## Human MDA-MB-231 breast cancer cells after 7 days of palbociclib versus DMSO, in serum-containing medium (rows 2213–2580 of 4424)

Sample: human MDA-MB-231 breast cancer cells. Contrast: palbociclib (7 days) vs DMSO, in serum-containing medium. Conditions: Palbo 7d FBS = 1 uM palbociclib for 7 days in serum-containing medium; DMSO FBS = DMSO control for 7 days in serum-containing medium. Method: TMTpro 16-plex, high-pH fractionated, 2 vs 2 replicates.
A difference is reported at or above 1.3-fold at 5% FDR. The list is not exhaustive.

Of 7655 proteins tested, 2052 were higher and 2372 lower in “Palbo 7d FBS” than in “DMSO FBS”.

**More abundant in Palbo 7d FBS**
Gene name	Fold	Same direction in
NPTN	1.6x	2/2
AP1B1	1.6x	2/2
PLEKHO2	1.6x	2/2
KIAA1217	1.6x	2/2
MYH16	1.6x	2/2
RHOF	1.6x	2/2
SPR	1.6x	2/2
OSTF1	1.6x	2/2
CAP2	1.6x	2/2
PARS2	1.6x	2/2
HEBP1	1.6x	2/2
CDKN1A	1.6x	2/2
CORO7	1.6x	2/2
MLYCD	1.6x	2/2
CHPF2	1.6x	2/2
CNTRL	1.6x	2/2
GSS	1.6x	2/2
CSNK1G1	1.6x	2/2
IFI30	1.6x	2/2
ZSCAN18	1.6x	2/2
TAB3	1.6x	2/2
SUOX	1.6x	2/2
DHRS7B	1.6x	2/2
RRBP1	1.6x	2/2
EXOC4	1.6x	2/2
OPHN1	1.6x	2/2
GLTP	1.6x	2/2
WBP2	1.6x	2/2
AP1G2	1.6x	2/2
CLSTN1	1.6x	2/2
KIRREL1	1.6x	2/2
L3HYPDH	1.5x	2/2
CDIPT	1.5x	2/2
EHD2	1.5x	2/2
FAR1	1.5x	2/2
COX7C	1.5x	2/2
EPS15	1.5x	2/2
SEC14L1	1.5x	2/2
NBEAL1	1.5x	2/2
DGKA	1.5x	2/2
RAB2A	1.5x	2/2
NDUFB4	1.5x	2/2
TRIM38	1.5x	2/2
NLRX1	1.5x	2/2
CLDND1	1.5x	2/2
OCIAD2	1.5x	2/2
RAB22A	1.5x	2/2
SLC25A12	1.5x	2/2
ARMCX2	1.5x	2/2
YWHAG	1.5x	2/2
PLCD3	1.5x	2/2
PLPP2	1.5x	2/2
PDLIM2	1.5x	2/2
FMNL3	1.5x	2/2
ARRDC3	1.5x	2/2
BOK	1.5x	2/2
MPST	1.5x	2/2
BTN3A2	1.5x	2/2
NNT	1.5x	2/2
NAGLU	1.5x	2/2
IST1	1.5x	2/2
NRBP1	1.5x	2/2
NUMB	1.5x	2/2
YKT6	1.5x	2/2
CPD	1.5x	2/2
ACVR1	1.5x	2/2
TMED2	1.5x	2/2
TNKS1BP1	1.5x	2/2
HPS5	1.5x	2/2
AAK1	1.5x	2/2
TGFBR1	1.5x	2/2
COX6B1	1.5x	2/2
GATD3B	1.5x	2/2
SRC	1.5x	2/2
ADAM15	1.5x	2/2
B3GAT3	1.5x	2/2
DSTN	1.5x	2/2
CDS2	1.5x	2/2
NDUFS7	1.5x	2/2
TBC1D8	1.5x	2/2
AMIGO2	1.5x	2/2
TMED9	1.5x	2/2
EOGT	1.5x	2/2
ALAD	1.5x	2/2
MPRIP	1.5x	2/2
PICALM	1.5x	2/2
PSMB10	1.5x	2/2
DOCK6	1.5x	2/2
PHTF2	1.5x	2/2
ATG13	1.5x	2/2
CARD19	1.5x	2/2
PARP14	1.5x	2/2
NECAP2	1.5x	2/2
ARPC1B	1.5x	2/2
ADGRL2	1.5x	2/2
PRKCE	1.5x	2/2
NDUFB7	1.5x	2/2
ITPR2	1.5x	2/2
TXNRD2	1.5x	2/2
PSD3	1.5x	2/2
ATP6V1H	1.5x	2/2
APMAP	1.5x	2/2
WDR1	1.5x	2/2
CARD11	1.5x	2/2
MAPT	1.5x	2/2
PIGG	1.5x	2/2
NDUFB3	1.5x	2/2
SYVN1	1.5x	2/2
WIPI2	1.5x	2/2
TMEM63A	1.5x	2/2
CHPF	1.5x	2/2
NES	1.5x	2/2
ATP13A3	1.5x	2/2
PHTF1	1.5x	2/2
SGPL1	1.5x	2/2
EVA1A	1.5x	2/2
HDAC3	1.5x	2/2
P3H1	1.5x	2/2
TCP11L1	1.5x	2/2
PIGN	1.5x	2/2
EHBP1L1	1.5x	2/2
HYI	1.5x	2/2
MYH9	1.5x	2/2
YIF1B	1.5x	2/2
SLC39A11	1.5x	2/2
TM9SF3	1.5x	2/2
GSTM2	1.5x	2/2
CFH	1.5x	2/2
PIP4P1	1.5x	2/2
EXOC2	1.5x	2/2
SLC7A6	1.5x	2/2
CTNND2	1.5x	2/2
PPP1R21	1.5x	2/2
GDPD1	1.5x	2/2
SLC35E1	1.5x	2/2
TMED7	1.5x	2/2
HSPG2	1.5x	2/2
GFPT1	1.5x	2/2
DNAJC3	1.5x	2/2
PPP1R16A	1.5x	2/2
PLEC	1.5x	2/2
FAHD2A	1.5x	2/2
SLC12A7	1.5x	2/2
AGL	1.5x	2/2
CAPN2	1.5x	2/2
TMEM43	1.5x	2/2
NDUFA3	1.5x	2/2
GOLGA5	1.5x	2/2
DTX3L	1.5x	2/2
PRKCD	1.5x	2/2
DYNC2H1	1.5x	2/2
NDUFV1	1.5x	2/2
IDH3G	1.5x	2/2
NDUFB9	1.5x	2/2
CANX	1.5x	2/2
ROR1	1.5x	2/2
CD58	1.5x	2/2
SLC35B2	1.5x	2/2
ATP6V1A	1.5x	2/2
GULP1	1.5x	2/2
GPAT4	1.5x	2/2
DAAM1	1.5x	2/2
PTPRD	1.5x	2/2
NDUFA12	1.5x	2/2
CNP	1.5x	2/2
DBI	1.5x	2/2
SLC3A2	1.5x	2/2
TMED4	1.5x	2/2
SIDT2	1.5x	2/2
DCBLD1	1.5x	2/2
EPN2	1.5x	2/2
TRIM6	1.5x	2/2
UGP2	1.5x	2/2
DVL3	1.5x	2/2
CYB561A3	1.5x	2/2
PIK3R2	1.5x	2/2
CLTC	1.5x	2/2
SNX29	1.5x	2/2
SGMS2	1.5x	2/2
PACC1	1.5x	2/2
SELENBP1	1.5x	2/2
NDUFA9	1.5x	2/2
CHCHD1	1.5x	2/2
SH3GLB1	1.5x	2/2

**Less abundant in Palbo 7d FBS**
Gene name	Fold	Same direction in
PRPF40A	1.7x	2/2
PCM1	1.7x	2/2
ZNF532	1.7x	2/2
RPRD1A	1.7x	2/2
NKAP	1.7x	2/2
CSTF2	1.7x	2/2
CREBBP	1.7x	2/2
NCBP3	1.7x	2/2
GPBP1	1.7x	2/2
RPS12	1.7x	2/2
DRAP1	1.7x	2/2
ZNF546	1.7x	2/2
CPSF6	1.7x	2/2
RBM25	1.7x	2/2
REXO4	1.7x	2/2
ZC3H15	1.7x	2/2
RPS25	1.7x	2/2
DHX40	1.7x	2/2
RARA	1.7x	2/2
HLTF	1.7x	2/2
RTF1	1.7x	2/2
CACYBP	1.7x	2/2
NIP7	1.7x	2/2
MNAT1	1.7x	2/2
RGS10	1.7x	2/2
RANBP3	1.7x	2/2
PRPF6	1.7x	2/2
SMARCB1	1.7x	2/2
PABPC1	1.7x	2/2
NRF1	1.7x	2/2
CCDC8	1.7x	2/2
ZNF284	1.7x	2/2
MED22	1.7x	2/2
PWP1	1.7x	2/2
NSD3	1.7x	2/2
THOC6	1.7x	2/2
THOC2	1.7x	2/2
EHMT2	1.7x	2/2
UBR5	1.7x	2/2
RAB38	1.7x	2/2
GAR1	1.7x	2/2
SUPT5H	1.7x	2/2
RBMX2	1.7x	2/2
HCFC1	1.7x	2/2
CEP97	1.7x	2/2
MED27	1.7x	2/2
NEPRO	1.7x	2/2
FOXK1	1.7x	2/2
TSEN34	1.7x	2/2
NOP16	1.7x	2/2
HYPK	1.7x	2/2
RPL10A	1.7x	2/2
PHF23	1.7x	2/2
CDKN2C	1.7x	2/2
SETD2	1.7x	2/2
PLS1	1.7x	2/2
NHP2	1.7x	2/2
ADNP	1.7x	2/2
CEP152	1.7x	2/2
AASDHPPT	1.7x	2/2
MEA1	1.7x	2/2
DNA2	1.7x	2/2
SUV39H2	1.7x	2/2
EFTUD2	1.7x	2/2
CTR9	1.7x	2/2
LSM4	1.7x	2/2
PHF2	1.7x	2/2
UBIAD1	1.7x	2/2
SNRPA1	1.7x	2/2
SPATS2L	1.7x	2/2
KHSRP	1.7x	2/2
DNTTIP1	1.7x	2/2
SUGP1	1.7x	2/2
MED8	1.7x	2/2
NCBP2	1.7x	2/2
IFI44	1.7x	2/2
NUP85	1.7x	2/2
MED17	1.7x	2/2
KRI1	1.7x	2/2
ESPL1	1.7x	2/2
PRPF31	1.7x	2/2
XRCC1	1.7x	2/2
RNPC3	1.7x	2/2
ERH	1.7x	2/2
RPLP2	1.7x	2/2
FAF1	1.7x	2/2
HNRNPD	1.7x	2/2
NAA50	1.7x	2/2
RPL5	1.7x	2/2
GEMIN4	1.7x	2/2
TNFAIP8	1.7x	2/2
STIL	1.7x	2/2
MTFP1	1.7x	2/2
USP10	1.7x	2/2
DDX24	1.7x	2/2
QTRT2	1.7x	2/2
NIPBL	1.7x	2/2
CCNH	1.7x	2/2
RPS4X	1.7x	2/2
C1orf174	1.7x	2/2
ZNF24	1.7x	2/2
CCNT1	1.7x	2/2
EIF4A1	1.7x	2/2
C19orf47	1.7x	2/2
RPSA	1.7x	2/2
NPAT	1.7x	2/2
DHX9	1.7x	2/2
ZNF33B	1.7x	2/2
SPAG5	1.7x	2/2
ARL6IP4	1.7x	2/2
DYRK1A	1.7x	2/2
POLRMT	1.7x	2/2
BCL7C	1.7x	2/2
NKRF	1.7x	2/2
TCEAL4	1.7x	2/2
CHAMP1	1.7x	2/2
NUFIP2	1.7x	2/2
KAT14	1.7x	2/2
RPS21	1.7x	2/2
HNRNPL	1.7x	2/2
XAGE1A	1.7x	2/2
CTBP2	1.7x	2/2
RPL37	1.7x	2/2
MTHFD2	1.7x	2/2
IRF2	1.7x	2/2
SRSF11	1.7x	2/2
DEF6	1.7x	2/2
RPL24	1.7x	2/2
PAIP2	1.7x	2/2
UBA52	1.7x	2/2
MAD1L1	1.7x	2/2
RNASEH1	1.7x	2/2
SMARCD1	1.7x	2/2
RPS5	1.7x	2/2
MT1E	1.7x	2/2
STAG1	1.7x	2/2
TSEN2	1.7x	2/2
RALY	1.7x	2/2
TOPBP1	1.7x	2/2
RPF2	1.7x	2/2
STXBP4	1.7x	2/2
ACIN1	1.7x	2/2
RPS15A	1.7x	2/2
FBL	1.7x	2/2
DHX8	1.7x	2/2
ANKRD40	1.7x	2/2
CACTIN	1.7x	2/2
MYBBP1A	1.7x	2/2
LIPE	1.7x	2/2
TLK1	1.7x	2/2
EIF2D	1.7x	2/2
RPL13	1.7x	2/2
HTATSF1	1.7x	2/2
ZRANB2	1.7x	2/2
CUX1	1.7x	2/2
RRS1	1.7x	2/2
RBM26	1.7x	2/2
GRSF1	1.7x	2/2
LSM3	1.7x	2/2
RPS18	1.7x	2/2
SNRPD2	1.7x	2/2
PATJ	1.7x	2/2
TSPYL1	1.7x	2/2
RPS3A	1.7x	2/2
CEBPB	1.7x	2/2
KMT2B	1.7x	2/2
NSMCE2	1.7x	2/2
CENPV	1.7x	2/2
HSPA14	1.7x	2/2
HSP90AA1	1.7x	2/2
RPS9	1.7x	2/2
SREK1	1.7x	2/2
AHCTF1	1.7x	2/2
BLM	1.7x	2/2
MBD4	1.7x	2/2
PSMG1	1.7x	2/2
RPL21	1.7x	2/2
PUS7L	1.7x	2/2
MIEF1	1.7x	2/2
SETMAR	1.7x	2/2
RPP30	1.7x	2/2
ZNF593	1.7x	2/2
DDX3X	1.7x	2/2
MEN1	1.7x	2/2